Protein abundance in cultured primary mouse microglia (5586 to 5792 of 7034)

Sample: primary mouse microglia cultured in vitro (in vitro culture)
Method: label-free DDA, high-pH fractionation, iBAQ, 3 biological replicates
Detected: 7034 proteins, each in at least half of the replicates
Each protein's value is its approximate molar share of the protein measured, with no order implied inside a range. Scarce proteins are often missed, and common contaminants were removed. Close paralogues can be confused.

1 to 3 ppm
symbol	protein name
Ago3	Protein argonaute-3
Ankh	Mineralization regulator ANKH
Ankib1	Ankyrin repeat and IBR domain-containing protein 1
Ankrd12	Ankyrin repeat domain 12
Ankrd17	Ankyrin repeat domain-containing protein 17
Ap3s2	AP-3 complex subunit sigma-2
Arhgef11	Rho guanine nucleotide exchange factor 11
Arid3a	AT-rich interactive domain-containing protein 3A
Asap3	Arf-GAP with SH3 domain, ANK repeat and PH domain-containing protein 3
Atad2b	ATPase family, AAA domain containing 2B
Atg16l2	Protein Atg16l2
Atg2a	Autophagy-related protein 2 homolog A
Atp1b2	Sodium/potassium-transporting ATPase subunit beta-2
B3galnt1	UDP-GalNAc:beta-1,3-N-acetylgalactosaminyltransferase 1
Brat1	Integrator complex assembly factor BRAT1
C1galt1c1	C1GALT1-specific chaperone 1
Caap1	Caspase activity and apoptosis inhibitor 1
Camsap1	Calmodulin-regulated spectrin-associated protein 1
Casc3	Protein CASC3
Ccndbp1	Cyclin-D1-binding protein 1
Ccnl2	Cyclin-L2
Ccnt1	Cyclin-T1
Cd302	CD302 antigen
Cd40	Tumor necrosis factor receptor superfamily member 5
Cdk5rap2	CDK5 regulatory subunit-associated protein 2
Celsr1	Cadherin EGF LAG seven-pass G-type receptor 1
Cep135	Centrosomal protein of 135 kDa
Chchd7	Coiled-coil-helix-coiled-coil-helix domain-containing protein 7
Chd1	Chromodomain-helicase-DNA-binding protein 1
Clcn6	H(+)/Cl(-) exchange transporter 6
Clec5a	C-type lectin domain family 5 member A
Cnot8	CCR4-NOT transcription complex subunit 8
Col11a2	Collagen alpha-2(XI) chain
Col15a1	Collagen alpha-1(XV) chain
Col5a2	Collagen alpha-2(V) chain
Col8a1	Collagen alpha-1(VIII) chain
Cplx2	Complexin-2
Daam1	Disheveled-associated activator of morphogenesis 1
Dapp1	Dual adapter for phosphotyrosine and 3-phosphotyrosine and 3-phosphoinositide
Dcaf11	DDB1- and CUL4-associated factor 11
Dcp1b	mRNA-decapping enzyme 1B
Def8	Differentially expressed in FDCP 8
Dido1	Death-inducer obliterator 1
Dip2a	Disco-interacting protein 2 homolog A
Dipk2a	Divergent protein kinase domain 2A
Dnajb9	DnaJ homolog subfamily B member 9
Dph1	2-(3-amino-3-carboxypropyl)histidine synthase subunit 1
Dusp6	Dual specificity protein phosphatase 6
Dvl2	Segment polarity protein dishevelled homolog DVL-2
Ect2	Protein ECT2
Eif2ak4	eIF-2-alpha kinase GCN2
Ercc1	DNA excision repair protein ERCC-1
Ercc3	General transcription and DNA repair factor IIH helicase/translocase subunit XPB
Evi5	Ecotropic viral integration site 5 protein
Evi5l	Ecotropic viral integration site 5 like
Ext2	Exostosin-2
Ezh1	Histone-lysine N-methyltransferase EZH1
Fastkd2	FAST kinase domain-containing protein 2, mitochondrial
Fut8	Alpha-(1,6)-fucosyltransferase
Gcfc2	Intron Large complex component GCFC2
Gda	Guanine deaminase
Glb1l	Beta-galactosidase-1-like protein
Gmeb2	Glucocorticoid modulatory element-binding protein 2
Gnao1	Guanine nucleotide-binding protein G(o) subunit alpha
Gng2	Guanine nucleotide-binding protein G(I)/G(S)/G(O) subunit gamma-2
Gnptg	N-acetylglucosamine-1-phosphotransferase subunit gamma
Golga1	Golgin subfamily A member 1
Gpam	Glycerol-3-phosphate acyltransferase 1, mitochondrial
Gpr108	Protein GPR108
Gramd1a	Protein Aster-A
H2-Ab1	H-2 class II histocompatibility antigen, A beta chain
H2-DMb1	Class II histocompatibility antigen, M beta 1 chain
Haus3	HAUS augmin-like complex subunit 3
Hdac4	Histone deacetylase 4
Herpud2	Homocysteine-responsive endoplasmic reticulum-resident ubiquitin-like domain member 2 protein
Hic2	Hypermethylated in cancer 2 protein
Hira	Protein HIRA
Ino80c	INO80 complex subunit C
IntS13	Integrator complex subunit 13
Ints14	Integrator complex subunit 14
Ints6l	Integrator complex subunit 6-like
Isg20	Interferon-stimulated gene 20 kDa protein
Kcnj2	Inward rectifier potassium channel 2
Kctd5	BTB/POZ domain-containing protein KCTD5
Kdm2a	Lysine-specific demethylase 2A
Khdc4	KH homology domain-containing protein 4
Khnyn	Protein KHNYN
Kynu	Kynureninase
Leng8	Leukocyte receptor cluster member 8 homolog
Lias	Lipoyl synthase, mitochondrial
Lilrb4b	Leukocyte immunoglobulin-like receptor subfamily B member 4B
Lrrc41	Leucine-rich repeat-containing protein 41
Lrrc7	Leucine-rich repeat-containing protein 7
Lsm10	U7 snRNA-associated Sm-like protein LSm10
Lyst	Lysosomal-trafficking regulator
Mafk	Transcription factor MafK
Malt1	Mucosa-associated lymphoid tissue lymphoma translocation protein 1 homolog
Map2k7	Dual specificity mitogen-activated protein kinase kinase 7
Map4k1	Mitogen-activated protein kinase kinase kinase kinase 1
Map4k2	Mitogen-activated protein kinase kinase kinase kinase 2
Map4k3	Mitogen-activated protein kinase kinase kinase kinase 3
Matn3	Matrilin-3
Med17	Mediator of RNA polymerase II transcription subunit 17
Med23	Mediator of RNA polymerase II transcription subunit 23
Med24	Mediator of RNA polymerase II transcription subunit 24
Men1	Menin
Mettl13	eEF1A lysine and N-terminal methyltransferase
Mgat5	Alpha-1,6-mannosylglycoprotein 6-beta-N-acetylglucosaminyltransferase A
Micu1	Calcium uptake protein 1, mitochondrial
Mief1	Mitochondrial dynamics protein MID51
Mios	GATOR2 complex protein MIOS
Mipep	Mitochondrial intermediate peptidase
Mlf2	Myeloid leukemia factor 2
Mospd1	Motile sperm domain-containing protein 1
Mpo	Myeloperoxidase
Ms4a6b	Membrane-spanning 4-domains subfamily A member 6B
Mtif3	Translation initiation factor IF-3, mitochondrial
Mtmr10	Myotubularin-related protein 10
Naalad2	N-acetylated-alpha-linked acidic dipeptidase 2
Nat9	Alpha/beta-tubulin-N-acetyltransferase 9
Ncoa3	Nuclear receptor coactivator 3
Ndufaf5	Arginine-hydroxylase NDUFAF5, mitochondrial
Nenf	Neudesin
Nexn	Nexilin
Nfrkb	Nuclear factor related to kappa-B-binding protein
Notch2	Neurogenic locus notch homolog protein 2
Omd	Osteomodulin
Oscp1	Protein OSCP1
Pak4	Serine/threonine-protein kinase PAK 4
Pcm1	Pericentriolar material 1 protein
Pcolce2	Procollagen C-endopeptidase enhancer 2
Pde2a	cGMP-dependent 3',5'-cyclic phosphodiesterase
Pde4dip	Myomegalin
Pfkfb4	6-phosphofructo-2-kinase/fructose-2,6-bisphosphatase 4
Phip	PH-interacting protein
Pigg	Phosphatidylinositol glycan anchor biosynthesis, class G
Pik3r2	Phosphatidylinositol 3-kinase regulatory subunit beta
Plcl1	Inactive phospholipase C-like protein 1
Plscr1	Phospholipid scramblase 1
Polr1e	DNA-directed RNA polymerase I subunit RPA49
Polr1g	DNA-directed RNA polymerase I subunit RPA34
Polr3c	DNA-directed RNA polymerase III subunit RPC3
Ppm1j	Protein phosphatase 1J
Prag1	Inactive tyrosine-protein kinase PRAG1
Prepl	Prolyl endopeptidase-like
Prkch	Protein kinase C eta type
Prkx	cAMP-dependent protein kinase catalytic subunit PRKX
Pycr1	Pyrroline-5-carboxylate reductase 1, mitochondrial
Q80WR5	UPF0688 protein C1orf174 homolog
Qsox2	Sulfhydryl oxidase 2
Qtrt2	Queuine tRNA-ribosyltransferase accessory subunit 2
Rab23	Ras-related protein Rab-23
Rad9a	Cell cycle checkpoint control protein RAD9A
Rbm34	RNA-binding protein 34
Rbpms2	RNA-binding protein with multiple splicing 2
Rcan3	Calcipressin-3
Reps2	RalBP1-associated Eps domain-containing protein 2
Rhoq	Rho-related GTP-binding protein RhoQ
Ripor1	Rho family-interacting cell polarization regulator 1
Rnf115	E3 ubiquitin-protein ligase RNF115
Rpf1	Ribosome production factor 1
Rsrc1	Serine/Arginine-related protein 53
Saysd1	SAYSvFN domain-containing protein 1
Scube3	Signal peptide, CUB and EGF-like domain-containing protein 3
Sdad1	Protein SDA1 homolog
Selenoo	Protein adenylyltransferase SelO, mitochondrial
Septin5	Septin-5
Setd1a	Histone-lysine N-methyltransferase SETD1A
Slc1a4	Neutral amino acid transporter A
Slc25a36	Solute carrier family 25 member 36
Slc35b3	Adenosine 3'-phospho 5'-phosphosulfate transporter 2
Slc38a9	Neutral amino acid transporter 9
Slc39a10	Zinc transporter ZIP10
Slc46a3	Lysosomal proton-coupled steroid conjugate and bile acid symporter SLC46A3
Smarcal1	SWI/SNF-related matrix-associated actin-dependent regulator of chromatin subfamily A-like protein 1
Sos1	Son of sevenless homolog 1
Stk26	Serine/threonine-protein kinase 26
Synm	Synemin
Tab2	TGF-beta-activated kinase 1 and MAP3K7-binding protein 2
Tbc1d20	TBC1 domain family member 20
Tdrd3	Tudor domain-containing protein 3
Thnsl2	Threonine synthase-like 2
Tk2	Thymidine kinase 2, mitochondrial
Tmem243	Transmembrane protein 243, mitochondrial
Ttc5	Tetratricopeptide repeat protein 5
Ttf2	Transcription termination factor 2
Ttyh3	Protein tweety homolog 3
Tyk2	Non-receptor tyrosine-protein kinase TYK2
Ube2e1	Ubiquitin-conjugating enzyme E2 E1
Usf1	Upstream stimulatory factor 1
Usp35	Ubiquitin carboxyl-terminal hydrolase
Vars2	Valine--tRNA ligase, mitochondrial
Vcpkmt	Protein N-lysine methyltransferase METTL21D
Wfs1	Wolframin
Xpr1	Solute carrier family 53 member 1
Xrcc1	DNA repair protein XRCC1
Xrcc5	X-ray repair cross-complementing protein 5
Yeats4	YEATS domain-containing protein 4
Yes1	Tyrosine-protein kinase Yes
Yju2	Splicing factor YJU2
Zbtb7a	Zinc finger and BTB domain-containing protein 7A
Zc3h13	Zinc finger CCCH domain-containing protein 13
Zfyve1	Zinc finger FYVE domain-containing protein 1
Zfyve16	Zinc finger FYVE domain-containing protein 16
Znf143	Zinc finger protein 143
Znf691	Zinc finger protein 691
Zswim8	Zinc finger SWIM domain-containing protein 8